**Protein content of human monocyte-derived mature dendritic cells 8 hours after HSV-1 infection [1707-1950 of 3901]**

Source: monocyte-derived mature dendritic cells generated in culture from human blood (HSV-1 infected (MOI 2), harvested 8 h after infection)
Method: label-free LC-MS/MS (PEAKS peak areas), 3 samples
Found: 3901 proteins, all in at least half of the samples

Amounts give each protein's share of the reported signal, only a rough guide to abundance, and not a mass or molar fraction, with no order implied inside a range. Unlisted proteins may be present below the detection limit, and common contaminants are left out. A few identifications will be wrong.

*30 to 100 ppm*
Gene name,Accession,Name,Matched species
ABCD3,P28288,ATP-binding cassette sub-family D member 3,Homo sapiens
ABHD16A,O95870,Phosphatidylserine lipase ABHD16A,Homo sapiens
ABRAXAS2,Q15018,BRISC complex subunit Abraxas 2,Homo sapiens
ACAD9,Q9H845,"Complex I assembly factor ACAD9, mitochondrial",Homo sapiens
ACAP2,Q15057,"Arf-GAP with coiled-coil, ANK repeat and PH domain-containing protein 2",Homo sapiens
ACIN1,E7EQT4,Apoptotic chromatin condensation inducer in the nucleus,Homo sapiens
ACOT2,A0A087X0W7,Acyl-coenzyme A thioesterase 2 mitochondrial,Homo sapiens
ADPRH,P54922,ADP-ribosylhydrolase ARH1,Homo sapiens
ADSL,A0A1B0GWJ0,Adenylosuccinate lyase,Homo sapiens
AGL,P35573,Glycogen debranching enzyme,Homo sapiens
AHCYL2,Q96HN2,Adenosylhomocysteinase 3,Homo sapiens
AKAP13,H0YMW2,A-kinase anchor protein 13,Homo sapiens
ALDH1B1,P30837,"Aldehyde dehydrogenase X, mitochondrial",Homo sapiens
ALG5,Q9Y673,Dolichyl-phosphate beta-glucosyltransferase,Homo sapiens
ALOX5,P09917,Polyunsaturated fatty acid 5-lipoxygenase,Homo sapiens
AP1S2,P56377,AP-1 complex subunit sigma-2,Homo sapiens
APIP,Q96GX9,Methylthioribulose-1-phosphate dehydratase,Homo sapiens
ARF1,P84077,ADP-ribosylation factor 1,Homo sapiens
ARF3,P61204,ADP-ribosylation factor 3,Homo sapiens
ARFGAP1,Q8N6T3,ADP-ribosylation factor GTPase-activating protein 1,Homo sapiens
ARHGEF6,Q15052,Rho guanine nucleotide exchange factor 6,Homo sapiens
ARIH1,Q9Y4X5,E3 ubiquitin-protein ligase ARIH1,Homo sapiens
ARPC5L,Q9BPX5,Actin-related protein 2/3 complex subunit 5-like protein,Homo sapiens
ATP2B1,P20020,Plasma membrane calcium-transporting ATPase 1,Homo sapiens
BABAM2,Q9NXR7,BRISC and BRCA1-A complex member 2,Homo sapiens
BCKDK,O14874,Branched-chain alpha-ketoacid dehydrogenase kinase,Homo sapiens
BCL2L1,Q5QP56,Bcl-2-like protein 1,Homo sapiens
BIN2,A0A087X188,Bridging integrator 2,Homo sapiens
BLMH,Q13867,Bleomycin hydrolase,Homo sapiens
BORCS8,Q96FH0,BLOC-1-related complex subunit 8,Homo sapiens
BRCC3,P46736,Lys-63-specific deubiquitinase BRCC36,Homo sapiens
BRI3BP,Q8WY22,BRI3-binding protein,Homo sapiens
BROX,Q5VW32,BRO1 domain-containing protein BROX,Homo sapiens
CAMK1D,Q8IU85,Calcium/calmodulin-dependent protein kinase type 1D,Homo sapiens
CCDC22,O60826,Coiled-coil domain-containing protein 22,Homo sapiens
CCDC88A,Q3V6T2,Girdin,Homo sapiens
CD180,Q99467,CD180 antigen,Homo sapiens
CD84,Q9UIB8,SLAM family member 5,Homo sapiens
CDK5RAP3,Q96JB5,CDK5 regulatory subunit-associated protein 3,Homo sapiens
CKAP5,Q14008,Cytoskeleton-associated protein 5,Homo sapiens
CLPP,Q16740,"ATP-dependent Clp protease proteolytic subunit, mitochondrial",Homo sapiens
CNP,P09543,"2',3'-cyclic-nucleotide 3'-phosphodiesterase",Homo sapiens
COMMD2,Q86X83,COMM domain-containing protein 2,Homo sapiens
COMMD3,Q9UBI1,COMM domain-containing protein 3,Homo sapiens
COPG2,Q9UBF2,Coatomer subunit gamma-2,Homo sapiens
COPS6,Q7L5N1,COP9 signalosome complex subunit 6,Homo sapiens
COPS8,E9PGT6,COP9 signalosome complex subunit 8,Homo sapiens
CPT2,P23786,"Carnitine O-palmitoyltransferase 2, mitochondrial",Homo sapiens
CRK,P46108,Adapter molecule crk,Homo sapiens
CSNK2A2,P19784,Casein kinase II subunit alpha',Homo sapiens
CSTF2,P33240,Cleavage stimulation factor subunit 2,Homo sapiens
CUL1,Q13616,Cullin-1,Homo sapiens
CUL2,A0A0A0MTN0,Cullin-2,Homo sapiens
CUL5,Q93034,Cullin-5,Homo sapiens
CVC2,P10209,Capsid vertex component 2,Human herpesvirus 1
CYTH1,Q15438,Cytohesin-1,Homo sapiens
DCTN4,Q9UJW0,Dynactin subunit 4,Homo sapiens
DDI2,Q5TDH0,Protein DDI1 homolog 2,Homo sapiens
DDX19A,Q9NUU7,ATP-dependent RNA helicase DDX19A,Homo sapiens
DHCR7,Q9UBM7,7-dehydrocholesterol reductase,Homo sapiens
DNAJB1,P25685,DnaJ homolog subfamily B member 1,Homo sapiens
DNAJB6,O75190,DnaJ homolog subfamily B member 6,Homo sapiens
DPF2,Q92785,Zinc finger protein ubi-d4,Homo sapiens
DYNLL2,Q96FJ2,"Dynein light chain 2, cytoplasmic",Homo sapiens
EHHADH,Q08426,Peroxisomal bifunctional enzyme,Homo sapiens
EIF1,P41567,Eukaryotic translation initiation factor 1,Homo sapiens
EIF1AX,P47813,"Eukaryotic translation initiation factor 1A, X-chromosomal",Homo sapiens
EIF2A,Q9BY44,Eukaryotic translation initiation factor 2A,Homo sapiens
EIF2B1,Q14232,Translation initiation factor eIF2B subunit alpha,Homo sapiens
F8A1,P23610,40-kDa huntingtin-associated protein,Homo sapiens
FAHD1,Q6P587,"Oxaloacetate tautomerase FAHD1, mitochondrial",Homo sapiens
FARSB,Q9NSD9,Phenylalanine--tRNA ligase beta subunit,Homo sapiens
FAT4,Q6V0I7,Protocadherin Fat 4,Homo sapiens
FCGR2B,P31994,Low affinity immunoglobulin gamma Fc region receptor II-b,Homo sapiens
FGD2,Q7Z6J4,"FYVE, RhoGEF and PH domain-containing protein 2",Homo sapiens
FGR,P09769,Tyrosine-protein kinase Fgr,Homo sapiens
FKBP8,Q14318,Peptidyl-prolyl cis-trans isomerase FKBP8,Homo sapiens
FTL,P02792,Ferritin light chain,Homo sapiens
GALE,Q14376,UDP-glucose 4-epimerase,Homo sapiens
GATD1,Q8NB37,Glutamine amidotransferase-like class 1 domain-containing protein 1,Homo sapiens
GGA1,Q9UJY5,ADP-ribosylation factor-binding protein GGA1,Homo sapiens
GGH,Q92820,Gamma-glutamyl hydrolase,Homo sapiens
GIT2,Q14161,ARF GTPase-activating protein GIT2,Homo sapiens
GMFB,P60983,Glia maturation factor beta,Homo sapiens
GMPR2,H0YNJ6,GMP reductase,Homo sapiens
GNS,H7C3P4,N-acetylglucosamine-6-sulfatase,Homo sapiens
GPS1,C9JFE4,COP9 signalosome complex subunit 1,Homo sapiens
GRAMD1A,Q96CP6,Protein Aster-A,Homo sapiens
GRPEL1,Q9HAV7,"GrpE protein homolog 1, mitochondrial",Homo sapiens
GSTT1,P30711,Glutathione S-transferase theta-1,Homo sapiens
GSTZ1,A0A0A0MR33,Maleylacetoacetate isomerase,Homo sapiens
GUSB,P08236,Beta-glucuronidase,Homo sapiens
HMX3,A6NHT5,Homeobox protein HMX3,Homo sapiens
HSPE1-MOB4,S4R3N1,HSPE1-MOB4 readthrough,Homo sapiens
HTT,P42858,Huntingtin,Homo sapiens
ICAM3,P32942,Intercellular adhesion molecule 3,Homo sapiens
IDE,P14735,Insulin-degrading enzyme,Homo sapiens
IFI35,P80217,Interferon-induced 35 kDa protein,Homo sapiens
IGBP1,P78318,Immunoglobulin-binding protein 1,Homo sapiens
IGF2R,P11717,Cation-independent mannose-6-phosphate receptor,Homo sapiens
IPO5,O00410,Importin-5,Homo sapiens
ITPA,Q9BY32,Inosine triphosphate pyrophosphatase,Homo sapiens
KGD4,P82909,Alpha-ketoglutarate dehydrogenase component 4,Homo sapiens
KPNA6,O60684,Importin subunit alpha-7,Homo sapiens
LNPEP,Q9UIQ6,Leucyl-cystinyl aminopeptidase,Homo sapiens
LRCH3,Q96II8,DISP complex protein LRCH3,Homo sapiens
LRPAP1,P30533,Alpha-2-macroglobulin receptor-associated protein,Homo sapiens
MAP2K4,P45985,Dual specificity mitogen-activated protein kinase kinase 4,Homo sapiens
MAVS,Q7Z434,Mitochondrial antiviral-signaling protein,Homo sapiens
METAP1,P53582,Methionine aminopeptidase 1,Homo sapiens
MGST3,O14880,"Glutathione S-transferase 3, mitochondrial",Homo sapiens
MSRA,Q9UJ68,Mitochondrial peptide methionine sulfoxide reductase,Homo sapiens
MTA2,O94776,Metastasis-associated protein MTA2,Homo sapiens
MTSS1,O43312,Protein MTSS 1,Homo sapiens
MYADM,Q96S97,Myeloid-associated differentiation marker,Homo sapiens
NAE1,Q13564,NEDD8-activating enzyme E1 regulatory subunit,Homo sapiens
NAXE,Q8NCW5,NAD(P)H-hydrate epimerase,Homo sapiens
NCF1,P14598,Neutrophil cytosol factor 1,Homo sapiens
NDUFB9,Q9Y6M9,NADH dehydrogenase [ubiquinone] 1 beta subcomplex subunit 9,Homo sapiens
NDUFS7,O75251,"NADH dehydrogenase [ubiquinone] iron-sulfur protein 7, mitochondrial",Homo sapiens
NECTIN2,Q92692,Nectin-2,Homo sapiens
NEK7,Q8TDX7,Serine/threonine-protein kinase Nek7,Homo sapiens
NFKBIE,O00221,NF-kappa-B inhibitor epsilon,Homo sapiens
NGLY1,A0A0C4DFP4,Peptide-N(4)-(N-acetyl-beta-glucosaminyl)asparagine amidase,Homo sapiens
NHERF1,O14745,Na(+)/H(+) exchange regulatory cofactor NHE-RF1,Homo sapiens
NIF3L1,Q9GZT8,NIF3-like protein 1,Homo sapiens
NIPSNAP1,Q9BPW8,Protein NipSnap homolog 1,Homo sapiens
NRDC,O43847,Nardilysin,Homo sapiens
NUBP1,P53384,Cytosolic Fe-S cluster assembly factor NUBP1,Homo sapiens
NUBP2,Q9Y5Y2,Cytosolic Fe-S cluster assembly factor NUBP2,Homo sapiens
NUP62,P37198,Nuclear pore glycoprotein p62,Homo sapiens
OBSCN,Q5VST9,Obscurin,Homo sapiens
OGA,O60502,Protein O-GlcNAcase,Homo sapiens
OPA1,O60313,"Dynamin-like GTPase OPA1, mitochondrial",Homo sapiens
OS9,Q13438,Protein OS-9,Homo sapiens
P4HA1,P13674,Prolyl 4-hydroxylase subunit alpha-1,Homo sapiens
PABPC4,Q13310,Polyadenylate-binding protein 4,Homo sapiens
PANK4,Q9NVE7,4'-phosphopantetheine phosphatase,Homo sapiens
PARN,O95453,Poly(A)-specific ribonuclease PARN,Homo sapiens
PARP4,Q9UKK3,Protein mono-ADP-ribosyltransferase PARP4,Homo sapiens
PDLIM7,Q9NR12,PDZ and LIM domain protein 7,Homo sapiens
PDPK1,O15530,3-phosphoinositide-dependent protein kinase 1,Homo sapiens
PEF1,Q9UBV8,Peflin,Homo sapiens
PFDN1,E5RGS4,Prefoldin subunit 1,Homo sapiens
PIK3R1,P27986,Phosphatidylinositol 3-kinase regulatory subunit alpha,Homo sapiens
PIP4K2C,Q8TBX8,Phosphatidylinositol 5-phosphate 4-kinase type-2 gamma,Homo sapiens
PLAA,Q9Y263,Phospholipase A-2-activating protein,Homo sapiens
PLCB3,Q01970,"1-phosphatidylinositol 4,5-bisphosphate phosphodiesterase beta-3",Homo sapiens
PLXNA1,Q9UIW2,Plexin-A1,Homo sapiens
PMPCB,O75439,Mitochondrial-processing peptidase subunit beta,Homo sapiens
POFUT1,Q9H488,GDP-fucose protein O-fucosyltransferase 1,Homo sapiens
PPFIBP2,Q8ND30,Liprin-beta-2,Homo sapiens
PPM1G,O15355,Protein phosphatase 1G,Homo sapiens
PRAM1,Q96QH2,PML-RARA-regulated adapter molecule 1,Homo sapiens
PRKDC,P78527,DNA-dependent protein kinase catalytic subunit,Homo sapiens
PTPRJ,A0A087WTK0,Receptor-type tyrosine-protein phosphatase eta,Homo sapiens
PTRH2,J3KQ48,Peptidyl-tRNA hydrolase 2 mitochondrial,Homo sapiens
PURA,Q00577,Transcriptional activator protein Pur-alpha,Homo sapiens
QARS1,P47897,Glutamine--tRNA ligase,Homo sapiens
RAB30,Q15771,Ras-related protein Rab-30,Homo sapiens
RAB3D,O95716,Ras-related protein Rab-3D,Homo sapiens
RAB3GAP2,Q9H2M9,Rab3 GTPase-activating protein non-catalytic subunit,Homo sapiens
RABGGTB,P53611,Geranylgeranyl transferase type-2 subunit beta,Homo sapiens
RALA,P11233,Ras-related protein Ral-A,Homo sapiens
RAP1GDS1,P52306,Rap1 GTPase-GDP dissociation stimulator 1,Homo sapiens
RAP2C,Q9Y3L5,Ras-related protein Rap-2c,Homo sapiens
RAPGEF1,Q13905,Rap guanine nucleotide exchange factor 1,Homo sapiens
RBM25,P49756,RNA-binding protein 25,Homo sapiens
RPA1,P27694,Replication protein A 70 kDa DNA-binding subunit,Homo sapiens
RPS15,K7EM56,40S ribosomal protein S15,Homo sapiens
RRAGC,Q9HB90,Ras-related GTP-binding protein C,Homo sapiens
RTCA,O00442,RNA 3'-terminal phosphate cyclase,Homo sapiens
RUFY3,Q7L099,Protein RUFY3,Homo sapiens
SBDS,A0A087X020,Ribosome maturation protein SBDS,Homo sapiens
SCARB2,Q14108,Lysosome membrane protein 2,Homo sapiens
SCYL1,Q96KG9,N-terminal kinase-like protein,Homo sapiens
SDF2,Q99470,Stromal cell-derived factor 2,Homo sapiens
SEC23IP,Q9Y6Y8,SEC23-interacting protein,Homo sapiens
SEC62,Q99442,Translocation protein SEC62,Homo sapiens
SEC63,Q9UGP8,Translocation protein SEC63 homolog,Homo sapiens
SF3B5,Q9BWJ5,Splicing factor 3B subunit 5,Homo sapiens
SGTB,Q96EQ0,Small glutamine-rich tetratricopeptide repeat-containing protein beta,Homo sapiens
SH3GLB1,Q9Y371,Endophilin-B1,Homo sapiens
SIGLEC7,Q9Y286,Sialic acid-binding Ig-like lectin 7,Homo sapiens
SLC12A9,Q9BXP2,Solute carrier family 12 member 9,Homo sapiens
SLC27A1,Q6PCB7,Long-chain fatty acid transport protein 1,Homo sapiens
SLC2A6,Q9UGQ3,"Solute carrier family 2, facilitated glucose transporter member 6",Homo sapiens
SNAPIN,O95295,SNARE-associated protein Snapin,Homo sapiens
SNRPA,P09012,U1 small nuclear ribonucleoprotein A,Homo sapiens
SNX8,Q9Y5X2,Sorting nexin-8,Homo sapiens
SORT1,Q99523,Sortilin,Homo sapiens
SPNS1,Q9H2V7,Protein spinster homolog 1,Homo sapiens
SPR,P35270,Sepiapterin reductase,Homo sapiens
SRC,P12931,Proto-oncogene tyrosine-protein kinase Src,Homo sapiens
SRP54,P61011,Signal recognition particle subunit SRP54,Homo sapiens
SRSF10,O75494,Serine/arginine-rich splicing factor 10,Homo sapiens
STAM2,O75886,Signal transducing adapter molecule 2,Homo sapiens
STIM1,Q13586,Stromal interaction molecule 1,Homo sapiens
STK26,Q8NBY1,Serine/threonine-protein kinase 26,Homo sapiens
STX11,O75558,Syntaxin-11,Homo sapiens
STXBP3,O00186,Syntaxin-binding protein 3,Homo sapiens
SUMF2,Q8NBJ7,Inactive C-alpha-formylglycine-generating enzyme 2,Homo sapiens
SUPT6H,Q7KZ85,Transcription elongation factor SPT6,Homo sapiens
TBC1D4,O60343,TBC1 domain family member 4,Homo sapiens
TBC1D8,O95759,TBC1 domain family member 8,Homo sapiens
TBC1D9B,Q66K14,TBC1 domain family member 9B,Homo sapiens
TBRG4,Q969Z0,FAST kinase domain-containing protein 4,Homo sapiens
TIAL1,Q01085,Nucleolysin TIAR,Homo sapiens
TIMM44,O43615,Mitochondrial import inner membrane translocase subunit TIM44,Homo sapiens
TIMM8A,O60220,Mitochondrial import inner membrane translocase subunit Tim8 A,Homo sapiens
TMEM30A,Q9NV96,Cell cycle control protein 50A,Homo sapiens
TNPO3,Q9Y5L0,Transportin-3,Homo sapiens
TNS3,Q68CZ2,Tensin-3,Homo sapiens
TOMM40,O96008,Mitochondrial import receptor subunit TOM40 homolog,Homo sapiens
TP53BP1,Q12888,TP53-binding protein 1,Homo sapiens
TPR,P12270,Nucleoprotein TPR,Homo sapiens
TRAPPC2L,H3BUK6,Trafficking protein particle complex subunit 2-like protein,Homo sapiens
TRIR,Q9BQ61,Telomerase RNA component interacting RNase,Homo sapiens
TSG101,F5H442,Tumor susceptibility gene 101 protein,Homo sapiens
TTC1,Q99614,Tetratricopeptide repeat protein 1,Homo sapiens
TUBA4A,P68366,Tubulin alpha-4A chain,Homo sapiens
TUBG1,P23258,Tubulin gamma-1 chain,Homo sapiens
TXNRD2,A0A182DWF3,Thioredoxin reductase 2 mitochondrial,Homo sapiens
UBA3,Q8TBC4,NEDD8-activating enzyme E1 catalytic subunit,Homo sapiens
UBASH3B,Q8TF42,Ubiquitin-associated and SH3 domain-containing protein B,Homo sapiens
UFC1,Q9Y3C8,Ubiquitin-fold modifier-conjugating enzyme 1,Homo sapiens
UGDH,O60701,UDP-glucose 6-dehydrogenase,Homo sapiens
UL45,P10229,Envelope protein UL45,Human herpesvirus 1
US11,P04487,Accessory factor US11,Human herpesvirus 1
US2,P06485,Protein US2,Human herpesvirus 1
VAMP7,P51809,Vesicle-associated membrane protein 7,Homo sapiens
VAMP8,Q9BV40,Vesicle-associated membrane protein 8,Homo sapiens
VAPB,O95292,Vesicle-associated membrane protein-associated protein B/C,Homo sapiens
VDAC2,A0A0A0MR02,Voltage-dependent anion-selective channel protein 2,Homo sapiens
VPS11,Q9H270,Vacuolar protein sorting-associated protein 11 homolog,Homo sapiens
VPS18,Q9P253,Vacuolar protein sorting-associated protein 18 homolog,Homo sapiens
VPS28,Q9UK41,Vacuolar protein sorting-associated protein 28 homolog,Homo sapiens
VPS33A,Q96AX1,Vacuolar protein sorting-associated protein 33A,Homo sapiens
WASHC4,Q2M389,WASH complex subunit 4,Homo sapiens
WDR44,Q5JSH3,WD repeat-containing protein 44,Homo sapiens
WIPI2,Q9Y4P8,WD repeat domain phosphoinositide-interacting protein 2,Homo sapiens
XRN2,Q9H0D6,5'-3' exoribonuclease 2,Homo sapiens
YKT6,O15498,Synaptobrevin homolog YKT6,Homo sapiens
ZZEF1,O43149,Zinc finger ZZ-type and EF-hand domain-containing protein 1,Homo sapiens